**Escherichia coli ydfG NADP-dependent 3-hydroxy acid dehydrogenase YdfG**

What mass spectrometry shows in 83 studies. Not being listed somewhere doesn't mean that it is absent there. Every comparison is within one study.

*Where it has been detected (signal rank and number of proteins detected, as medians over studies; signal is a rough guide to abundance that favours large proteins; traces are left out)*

* cultured cells (Escherichia coli with Escherichia phage hildybeyeler); no. 300 of 2400 (1 study)
* cultured cells (Escherichia coli with Piromyces finnis); no. 270 of 1600 (1 study)
* cultured cells (Escherichia coli with Eggerthella lenta); no. 260 of 1300 (1 study)
* biofilm (Proteus mirabilis with Escherichia coli with Enterococcus faecalis); no. 600 of 5700 (1 study)
* biofilm (Proteus mirabilis with Escherichia coli); no. 590 of 5300 (1 study)
* adhered cells; no. 260 of 1000 (1 study)
* cultured cells; no. 340 of 1600 (71 studies, middle half 270 to 410)
* cultured cells (Escherichia coli with Escherichia virus T7); no. 490 of 2700 (1 study)
* biofilm; no. 620 of 2100 (2 studies, 400 to 840)
* SNU-C5 cells (Homo sapiens with Escherichia coli); no. 5700 of 9100 (1 study)

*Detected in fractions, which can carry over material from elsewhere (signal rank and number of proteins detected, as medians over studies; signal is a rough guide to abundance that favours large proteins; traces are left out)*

* cultured cells, soluble fraction; no. 240 of 2100 (1 study)
* cultured cells, insoluble fraction; no. 320 of 1900 (3 studies, 230 to 440)
* cultured cells, soluble high molecular weight fraction; no. 320 of 1800 (1 study)
* cultured cells, membrane vesicles; no. 320 of 1500 (1 study)
* cultured cells, membrane vesicles, gradient fraction 10; no. 310 of 1100 (1 study)
* cultured cells, membrane vesicles, gradient fraction 8; no. 430 of 2000 (1 study)
* cultured cells, membrane vesicles, gradient fraction 11; no. 480 of 1900 (1 study)
* cultured cells, protein aggregates; no. 550 of 2400 (1 study)
* culture medium (Escherichia phage lambda with Escherichia coli); no. 450 of 1500 (1 study)
* cultured cells, membrane vesicles, gradient fraction 7; no. 540 of 2000 (1 study)

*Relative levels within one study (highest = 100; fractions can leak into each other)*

* fractions of cultured cells: membrane vesicles 100, membrane vesicles, gradient fraction 8 99, membrane vesicles, gradient fraction 7 76, membrane vesicles, gradient fraction 11 76, down to membrane vesicles, gradient fraction 3 42

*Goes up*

* Escherichia coli K-12 DH5α cells grown in M9LB medium | early stationary phase vs exponential phase | 1.5× (n=3)
* Escherichia coli ATCC 25922 grown to early stationary phase in Mueller-Hinton broth | nitroxoline-resistant mutant M7 vs wild type | 2.1× (n=4)
* human SNU-C5 colorectal cancer cells | EPEC-0 infection (2 h) vs uninfected | 7.5× (n=2)
* human SNU-C5 colorectal cancer cells | EPEC-1 infection (2 h) vs uninfected | 39× (n=2)
* human SNU-C5 colorectal cancer cells | EPEC-2 infection (2 h) vs uninfected | 31× (n=2)
* human SNU-C5 colorectal cancer cells | EPEC-1 TirAA infection (2 h) vs uninfected | 45× (n=2)

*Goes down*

* Escherichia coli K-12 cells growing in LB | 90 min outgrowth vs stationary phase (0 min) | 2.7× (n=2)
* Escherichia coli ATCC 25922 grown to early stationary phase in Mueller-Hinton broth | nitroxoline-resistant mutant M10 vs wild type | 2.1× (n=4)

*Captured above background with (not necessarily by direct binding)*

* soluble lysate of Escherichia coli on Ni-NTA columns | Resc4 pull-down vs column without bait | 3.2× (n=2)

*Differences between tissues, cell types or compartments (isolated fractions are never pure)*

* Escherichia coli cultured cells | outer membrane vesicles vs parent whole bacteria | 4.4× lower (n=3)